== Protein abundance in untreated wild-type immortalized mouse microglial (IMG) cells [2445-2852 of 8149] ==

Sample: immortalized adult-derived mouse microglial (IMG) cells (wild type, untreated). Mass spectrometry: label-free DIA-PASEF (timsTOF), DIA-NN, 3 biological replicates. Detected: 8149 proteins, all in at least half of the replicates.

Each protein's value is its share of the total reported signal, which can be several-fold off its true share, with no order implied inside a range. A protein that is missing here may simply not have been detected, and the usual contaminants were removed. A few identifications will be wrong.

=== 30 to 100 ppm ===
symbol	description
Aarsd1	Alanyl-tRNA editing protein Aarsd1
Aatf	Protein AATF
Acyp1	Acylphosphatase-1
Afg3l1	Mitochondrial inner membrane m-AAA protease component AFG3L1
Agpat5	1-acyl-sn-glycerol-3-phosphate acyltransferase epsilon
Ak4	Adenylate kinase 4, mitochondrial
Akr1c13	Aldo-keto reductase family 1 member C13
Akt1s1	Proline-rich AKT1 substrate 1
Aldh1l2	Mitochondrial 10-formyltetrahydrofolate dehydrogenase
Aqr	RNA helicase aquarius
Arhgap10	Rho GTPase-activating protein 10
Arhgap30	Rho GTPase-activating protein 30
Arhgef7	Rho guanine nucleotide exchange factor 7
Arid1a	AT-rich interactive domain-containing protein 1A
Armc10	Armadillo repeat-containing protein 10
Ate1	Arginyl-tRNA--protein transferase 1
Atg4b	Cysteine protease ATG4B
Atp6v0a1	V-type proton ATPase 116 kDa subunit a 1
Atxn2	Ataxin-2
Aurkaip1	Small ribosomal subunit protein mS38
Bcas2	Pre-mRNA-splicing factor SPF27
Bccip	BRCA2 and CDKN1A-interacting protein
Bckdk	Branched-chain alpha-ketoacid dehydrogenase kinase
Brd8dc	BRD8 domain-containing
Cacul1	CDK2-associated and cullin domain-containing protein 1
Cast	Calpastatin
Cbfb	Core-binding factor subunit beta
Cbr4	3-oxoacyl-[acyl-carrier-protein] reductase
Ccdc22	Coiled-coil domain-containing protein 22
Ccdc25	Coiled-coil domain-containing protein 25
Ccdc86	Coiled-coil domain-containing protein 86
Ccdc9	Coiled-coil domain-containing protein 9
Cd47	Leukocyte surface antigen CD47
Cd81	CD81 antigen
Cd86	T-lymphocyte activation antigen CD86
Cdc16	Cell division cycle protein 16 homolog
Cdk11b	Cyclin-dependent kinase 11B
Cdk18	Cyclin-dependent kinase 18
Cdk2	Cyclin-dependent kinase 2
Cdk4	Cyclin-dependent kinase 4
Cdk5	Cyclin-dependent kinase 5
Cdk5rap2	CDK5 regulatory subunit-associated protein 2
Cdk5rap3	CDK5 regulatory subunit-associated protein 3
Cdk6	Cyclin-dependent kinase 6
Cenpv	Centromere protein V
Cep63	Centrosomal protein of 63 kDa
Ciao2a	Cytosolic iron-sulfur assembly component 2A
Ckap4	Cytoskeleton-associated protein 4
Clasp2	CLIP-associating protein 2
Clpb	Mitochondrial disaggregase
Cmtm3	CKLF-like MARVEL transmembrane domain-containing protein 3
Cnot1	CCR4-NOT transcription complex subunit 1
Cnpy3	Protein canopy homolog 3
Cpox	Oxygen-dependent coproporphyrinogen-III oxidase, mitochondrial
Cpsf1	Cleavage and polyadenylation specificity factor subunit 1
Cpsf2	Cleavage and polyadenylation specificity factor subunit 2
Creld2	Protein disulfide isomerase Creld2
Csnk1a1	Casein kinase I isoform alpha
Csnk2a2	Casein kinase II subunit alpha'
Cst3	Cystatin-C
Cstf1	Cleavage stimulation factor subunit 1
Ctdp1	RNA polymerase II subunit A C-terminal domain phosphatase
Cul4b	Cullin-4B
Cwc22	Pre-mRNA-splicing factor CWC22 homolog
Cwf19l1	CWF19-like protein 1
Daglb	Diacylglycerol lipase-beta
Dcaf13	DDB1- and CUL4-associated factor 13
Dcakd	Dephospho-CoA kinase domain-containing protein
Dctn4	Dynactin subunit 4
Dctn5	Dynactin subunit 5
Ddx24	ATP-dependent RNA helicase DDX24
Ddx31	ATP-dependent DNA helicase DDX31
Ddx42	ATP-dependent RNA helicase DDX42
Ddx52	Probable ATP-dependent RNA helicase DDX52
Dgkz	Diacylglycerol kinase zeta
Dhrs4	Dehydrogenase/reductase SDR family member 4
Dhx16	RNA helicase
Dhx36	ATP-dependent DNA/RNA helicase DHX36
Dis3l2	DIS3-like exonuclease 2
Dnajc13	DnaJ heat shock protein family (Hsp40) member C13
Dnajc3	DnaJ homolog subfamily C member 3
Dnajc8	DnaJ homolog subfamily C member 8
Dock7	Dedicator of cytokinesis protein 7
Dock8	Dedicator of cytokinesis protein 8
Dph6	Diphthine--ammonia ligase
Dtd2	D-aminoacyl-tRNA deacylase 2
Ech1	Delta(3,5)-Delta(2,4)-dienoyl-CoA isomerase, mitochondrial
Eea1	Early endosome antigen 1
Eefsec	Selenocysteine-specific elongation factor
Eif4e2	Eukaryotic translation initiation factor 4E type 2
Eif4ebp1	Eukaryotic translation initiation factor 4E-binding protein 1
Elovl5	Very long chain fatty acid elongase 5
Emc4	ER membrane protein complex subunit 4
Emc8	ER membrane protein complex subunit 8
Eps15	Epidermal growth factor receptor substrate 15
Ercc1	DNA excision repair protein ERCC-1
Eri1	3'-5' exoribonuclease 1
Erlin1	Erlin-1
Ermp1	Endoplasmic reticulum metallopeptidase 1
Evi2b	Protein EVI2B
Exosc1	Exosome complex component CSL4
Exosc10	Exosome complex component 10
Exosc4	Exosome complex component RRP41
Fahd2a	Oxaloacetate tautomerase Fahd2a, mitochondrial
Fam114a2	Protein FAM114A2
Fam3c	Protein FAM3C
Fam91a1	Protein FAM91A1
Fblim1	Filamin-binding LIM protein 1
Fcf1	rRNA-processing protein FCF1 homolog
Fdx2	Ferredoxin-2, mitochondrial
Fkbp5	Peptidyl-prolyl cis-trans isomerase FKBP5
Flvcr1	Choline/ethanolamine transporter FLVCR1
Fxr2	RNA-binding protein FXR2
Fyn	Tyrosine-protein kinase Fyn
Gabpa	GA-binding protein alpha chain
Gas7	Growth arrest-specific protein 7
Gatad2a	Transcriptional repressor p66 alpha
Gatad2b	Transcriptional repressor p66-beta
Gatd1	Glutamine amidotransferase-like class 1 domain-containing protein 1
Gba2	Non-lysosomal glucosylceramidase
Gclc	Glutamate--cysteine ligase catalytic subunit
Get4	Golgi to ER traffic protein 4 homolog
Gm49416	Predicted gene, 49416
Gosr1	Golgi SNAP receptor complex member 1
Grk2	Beta-adrenergic receptor kinase 1
Gsk3a	Glycogen synthase kinase-3 alpha
Gtf2e2	General transcription factor IIE subunit 2
Gtf2h4	General transcription factor IIH subunit 4
Gtf3c1	General transcription factor 3C polypeptide 1
H6pd	GDH/6PGL endoplasmic bifunctional protein
Hdac3	Histone deacetylase 3
Hdac8	Histone deacetylase 8
Helb	DNA helicase B
Herc1	HECT and RLD domain-containing E3 ubiquitin protein ligase family member 1
Hip1	Huntingtin-interacting protein 1
Hmgcs1	Hydroxymethylglutaryl-CoA synthase, cytoplasmic
Hmox1	Heme oxygenase 1
Hpf1	Histone PARylation factor 1
Hpse	Heparanase
Hspbp1	Hsp70-binding protein 1
Icam1	Intercellular adhesion molecule 1
Ier3ip1	Immediate early response 3-interacting protein 1
Ifi207	Interferon-activated gene 207
Ifrd1	Interferon-related developmental regulator 1
Igbp1	Immunoglobulin-binding protein 1
Ilvbl	2-hydroxyacyl-CoA lyase 2
Ints11	Integrator complex subunit 11
Iqgap3	IQ motif-containing GTPase-activating protein 3
Irf5	Interferon regulatory factor 5
Ist1	IST1 homolog
Itpr3	Inositol 1,4,5-trisphosphate-gated calcium channel ITPR3
Ivd	Isovaleryl-CoA dehydrogenase, mitochondrial
Iws1	Protein IWS1 homolog
Jmjd6	Bifunctional arginine demethylase and lysyl-hydroxylase JMJD6
Kdsr	3-ketodihydrosphingosine reductase
Kifc1	Kinesin-like protein KIFC1
Klc4	Kinesin light chain 4
Kyat3	Kynurenine--oxoglutarate transaminase 3
Lactb	Serine beta-lactamase-like protein LACTB, mitochondrial
Larp4b	La-related protein 4B
Lima1	LIM domain and actin-binding protein 1
Lin7c	Protein lin-7 homolog C
Lrch4	Leucine-rich repeat and calponin homology domain-containing protein 4
Lrrc25	Leucine-rich repeat-containing protein 25
Lrrc40	Leucine-rich repeat-containing protein 40
Lsg1	Large subunit GTPase 1 homolog
Lsm7	U6 snRNA-associated Sm-like protein LSm7
Ly9	T-lymphocyte surface antigen Ly-9
Madd	MAP kinase-activating death domain protein
Man2b1	Lysosomal alpha-mannosidase
Manba	Beta-mannosidase
Map3k19	Mitogen-activated protein kinase kinase kinase 19
Mapre2	Microtubule-associated protein RP/EB family member 2
Mdn1	Midasin
Me1	NADP-dependent malic enzyme
Metrnl	Meteorin-like protein
Mettl1	tRNA (guanine-N(7)-)-methyltransferase
Mettl13	eEF1A lysine and N-terminal methyltransferase
Mettl16	RNA N(6)-adenosine-methyltransferase METTL16
Mfsd10	Major facilitator superfamily domain-containing protein 10
Mndal	Myeloid cell nuclear differentiation antigen-like protein
Mpst	3-mercaptopyruvate sulfurtransferase
Mroh1	Maestro heat-like repeat-containing protein family member 1
Mrpl11	Large ribosomal subunit protein uL11m
Mrpl14	Large ribosomal subunit protein uL14m
Mrpl2	Large ribosomal subunit protein uL2m
Mrpl21	Large ribosomal subunit protein bL21m
Mrpl22	Large ribosomal subunit protein uL22m
Mrpl38	Large ribosomal subunit protein mL38
Mrpl44	Large ribosomal subunit protein mL44
Mrpl45	Large ribosomal subunit protein mL45
Mrpl47	Large ribosomal subunit protein uL29m
Mrps21	Small ribosomal subunit protein bS21m
Mrps23	Small ribosomal subunit protein mS23
Mrps26	Small ribosomal subunit protein mS26
Mrps30	Large ribosomal subunit protein mL65
Mrps33	Small ribosomal subunit protein mS33
Msto1	Protein misato homolog 1
Mta1	Metastasis-associated protein MTA1
Mtcl2	Microtubule cross-linking factor 2
Mtmr3	Phosphatidylinositol-3,5-bisphosphate 3-phosphatase MTMR3
Mvb12a	Multivesicular body subunit 12A
Myo18a	Unconventional myosin-XVIIIa
Myo5b	Unconventional myosin-Vb
Nagk	N-acetyl-D-glucosamine kinase
Napg	Gamma-soluble NSF attachment protein
Ncapg	Non-SMC condensin I complex, subunit G
Ncbp2	Nuclear cap-binding protein subunit 2
Ndrg3	Protein NDRG3
Ndufa6	NADH dehydrogenase [ubiquinone] 1 alpha subcomplex subunit 6
Ndufa7	NADH dehydrogenase [ubiquinone] 1 alpha subcomplex subunit 7
Ndufb10	NADH dehydrogenase [ubiquinone] 1 beta subcomplex subunit 10
Nedd8	Ubiquitin-like protein NEDD8
Nek6	Serine/threonine-protein kinase Nek6
Nek7	Serine/threonine-protein kinase Nek7
Nemf	Ribosome quality control complex subunit NEMF
Nfs1	Cysteine desulfurase
Ninj1	Ninjurin-1
Nit1	Deaminated glutathione amidase
Nob1	RNA-binding protein NOB1
Nom1	Nucleolar MIF4G domain-containing protein 1
Nop53	Ribosome biogenesis protein NOP53
Npepl1	Probable aminopeptidase NPEPL1
Nr2c2	Nuclear receptor subfamily 2 group C member 2
Nrbp1	Nuclear receptor-binding protein
Nsun4	5-cytosine rRNA methyltransferase NSUN4
Nt5c3b	7-methylguanosine phosphate-specific 5'-nucleotidase
Nudcd1	NudC domain-containing protein 1
Nudt13	NAD(P)H pyrophosphatase NUDT13, mitochondrial
Numb	Protein numb homolog
Nup188	Nucleoporin NUP188
Nup37	Nucleoporin Nup37
Nup62	Nuclear pore glycoprotein p62
Nup85	Nuclear pore complex protein Nup85
Oas3	2'-5'-oligoadenylate synthase 3
Odr4	Protein odr-4 homolog
Oga	Protein O-GlcNAcase
Ormdl1	ORM1-like protein 1
Osbp	Oxysterol-binding protein 1
Osgep	tRNA N6-adenosine threonylcarbamoyltransferase
Otulin	Ubiquitin thioesterase otulin
P2rx4	P2X purinoceptor 4
Papola	Poly(A) polymerase alpha
Pbk	Lymphokine-activated killer T-cell-originated protein kinase
Pctp	Phosphatidylcholine transfer protein
Pcyox1l	Prenylcysteine oxidase 1-like
Pcyt1a	Choline-phosphate cytidylyltransferase A
Pdcd5	Programmed cell death protein 5
Pdcl3	Phosducin-like protein 3
Pex14	Peroxisomal membrane protein PEX14
Pgam5	Serine/threonine-protein phosphatase PGAM5, mitochondrial
Pgap1	GPI inositol-deacylase
Pgpep1	Pyroglutamyl-peptidase 1
Pgrmc1	Membrane-associated progesterone receptor component 1
Phpt1	14 kDa phosphohistidine phosphatase
Pip4k2a	Phosphatidylinositol 5-phosphate 4-kinase type-2 alpha
Pip4p2	Type 2 phosphatidylinositol 4,5-bisphosphate 4-phosphatase
Plcb2	1-phosphatidylinositol 4,5-bisphosphate phosphodiesterase beta-2
Plekhm1	Pleckstrin homology domain-containing family M member 1
Plod1	Procollagen-lysine,2-oxoglutarate 5-dioxygenase 1
Plod3	Multifunctional procollagen lysine hydroxylase and glycosyltransferase LH3
Poglut1	Protein O-glucosyltransferase 1
Pola2	DNA polymerase alpha subunit B
Polr1a	DNA-directed RNA polymerase I subunit RPA1
Ppm1a	Protein phosphatase 1A
Ppm1b	Protein phosphatase 1B
Ppp1r21	Protein phosphatase 1 regulatory subunit 21
Ppp3ca	Protein phosphatase 3 catalytic subunit alpha
Prkag1	5'-AMP-activated protein kinase subunit gamma-1
Psmb10	Proteasome subunit beta type-10
Psme3ip1	PSME3-interacting protein
Pstpip1	Proline-serine-threonine phosphatase-interacting protein 1
Pter	N-acetyltaurine hydrolase
Ptp4a2	Protein tyrosine phosphatase type IVA 2
Ptpmt1	Phosphatidylglycerophosphatase and protein-tyrosine phosphatase 1
Pum1	Pumilio homolog 1
Pum2	Pumilio homolog 2
Pus1	Pseudouridylate synthase 1 homolog
Rab3gap1	Rab3 GTPase-activating protein catalytic subunit
Rab5if	GEL complex subunit OPTI
Rab9a	Ras-related protein Rab-9A
Rabggtb	Geranylgeranyl transferase type-2 subunit beta
Rad17	Cell cycle checkpoint protein RAD17
Ralgapb	Ral GTPase-activating protein subunit beta
Ranbp10	Ran-binding protein 10
Raph1	Ras association (RalGDS/AF-6) and pleckstrin homology domains 1
Rbbp8	DNA endonuclease RBBP8
Rbm12b2	RNA-binding protein 12B-B
Rbm15	RNA-binding protein 15
Rbm22	Pre-mRNA-splicing factor RBM22
Rbms1	RNA-binding motif, single-stranded-interacting protein 1
Rfc3	Replication factor C subunit 3
Rhoc	Rho-related GTP-binding protein RhoC
Rida	2-iminobutanoate/2-iminopropanoate deaminase
Ripk1	Receptor-interacting serine/threonine-protein kinase 1
Rnaseh2b	Ribonuclease H2 subunit B
Rnf20	E3 ubiquitin-protein ligase BRE1A
Rpa3	Replication protein A 14 kDa subunit
Rpap3	RNA polymerase II-associated protein 3
Rpp25l	Ribonuclease P protein subunit p25-like protein
Rps19bp1	Active regulator of SIRT1
Rpusd2	Pseudouridylate synthase RPUSD2
Rrp15	RRP15-like protein
Scamp1	Secretory carrier-associated membrane protein 1
Sdad1	Protein SDA1 homolog
Sec23a	Protein transport protein Sec23A
Seh1l	Nucleoporin SEH1
Selenof	Selenoprotein F
Senp3	Sentrin-specific protease 3
Sigmar1	Sigma non-opioid intracellular receptor 1
Sin3a	Paired amphipathic helix protein Sin3a
Skic3	Superkiller complex protein 3
Slc23a2	Solute carrier family 23 member 2
Slc29a3	Equilibrative nucleoside transporter 3
Slc2a6	Solute carrier family 2, facilitated glucose transporter member 6
Slc33a1	Acetyl-coenzyme A transporter 1
Slc35b2	Adenosine 3'-phospho 5'-phosphosulfate transporter 1
Slc41a2	Solute carrier family 41 member 2
Slc44a2	Choline transporter-like protein 2
Smad3	Mothers against decapentaplegic homolog 3
Smarcd2	SWI/SNF-related matrix-associated actin-dependent regulator of chromatin subfamily D member 2
Smc4	Structural maintenance of chromosomes protein 4
Snap23	Synaptosomal-associated protein 23
Snf8	Vacuolar-sorting protein SNF8
Snx7	Sorting nexin-7
Sp1	Transcription factor Sp1
Specc1	Cytospin-B
Spp1	Osteopontin
Srp19	Signal recognition particle 19 kDa protein
Srp9	Signal recognition particle 9 kDa protein
Stag1	Cohesin subunit SA-1
Stag2	Cohesin subunit SA-2
Stam2	Signal transducing adapter molecule 2
Steep1	STING ER exit protein
Sting1	Stimulator of interferon genes protein
Stk38	Serine/threonine-protein kinase 38
Strn4	Striatin-4
Sts	Steryl-sulfatase
Sun2	SUN domain-containing protein 2
Supv3l1	ATP-dependent RNA helicase SUPV3L1, mitochondrial
Synj2bp	Synaptojanin-2-binding protein
Taco1	Translational activator of cytochrome c oxidase 1
Tars2	Threonine--tRNA ligase, mitochondrial
Tax1bp3	Tax1-binding protein 3
Tbcd	Tubulin-specific chaperone D
Tbl2	Transducin beta-like protein 2
Tfam	Transcription factor A, mitochondrial
Tfg	TFG protein
Tfip11	Tuftelin-interacting protein 11
Thg1l	Probable tRNA(His) guanylyltransferase
Thoc6	THO complex subunit 6 homolog
Timm17b	Mitochondrial import inner membrane translocase subunit Tim17-B
Tlr7	Toll-like receptor 7
Tmem106a	Transmembrane protein 106A
Tmem11	Transmembrane protein 11, mitochondrial
Tmx4	Thioredoxin-related transmembrane protein 4
Toe1	Target of EGR1 protein 1
Tollip	Toll-interacting protein
Tprkb	EKC/KEOPS complex subunit Tprkb
Tradd	Tumor necrosis factor receptor type 1-associated DEATH domain protein
Trappc3	Trafficking protein particle complex subunit 3
Trappc8	Trafficking protein particle complex 8
Trip12	E3 ubiquitin-protein ligase TRIP12
Trmt6	tRNA (adenine(58)-N(1))-methyltransferase non-catalytic subunit TRM6
Tsg101	Tumor susceptibility gene 101 protein
Tspo	Translocator protein
Tsr2	Pre-rRNA-processing protein TSR2 homolog
Tubb2b	Tubulin beta-2B chain
Tubg1	Tubulin gamma-1 chain
Txlna	Alpha-taxilin
Txnl4a	Thioredoxin-like protein 4A
Txnrd3	Thioredoxin reductase 3
Tyms	Thymidylate synthase
Ube3a	Ubiquitin-protein ligase E3A
Ube3c	Ubiquitin-protein ligase E3C
Ube4b	Ubiquitin conjugation factor E4 B
Ubl5	Ubiquitin-like protein 5
Ubxn4	UBX domain-containing protein 4
Uhrf1	E3 ubiquitin-protein ligase UHRF1
Uqcrb	Cytochrome b-c1 complex subunit 7
Usp47	Ubiquitin carboxyl-terminal hydrolase 47
Usp8	Ubiquitin carboxyl-terminal hydrolase 8
Utp14a	U3 small nucleolar RNA-associated protein 14 homolog A
Utp6	U3 small nucleolar RNA-associated protein 6 homolog
Vamp7	Vesicle-associated membrane protein 7
Vbp1	Prefoldin subunit 3
Vcl	Vinculin
Vma22	Vacuolar ATPase assembly protein VMA22
Vps11	Vacuolar protein sorting-associated protein 11 homolog
Vps25	Vacuolar protein-sorting-associated protein 25
Vps26c	Vacuolar protein sorting-associated protein 26C
Vps33a	Vacuolar protein sorting-associated protein 33A
Washc1	WASH complex subunit 1
Washc2	WASH complex subunit 2
Washc4	WASH complex subunit 4
Washc5	WASH complex subunit 5
Wdr26	WD repeat-containing protein 26
Wdr74	WD repeat-containing protein 74
Wnk1	Serine/threonine-protein kinase WNK1
Xab2	Pre-mRNA-splicing factor SYF1
Xpo4	Exportin-4
Xpo7	Exportin-7
Xrcc5	X-ray repair cross-complementing protein 5
Yipf3	Protein YIPF3
Yipf5	Protein YIPF5
Zc3h11a	Zinc finger CCCH domain-containing protein 11A
Zcchc8	Zinc finger CCHC domain-containing protein 8
Zfp644	Zinc finger protein 644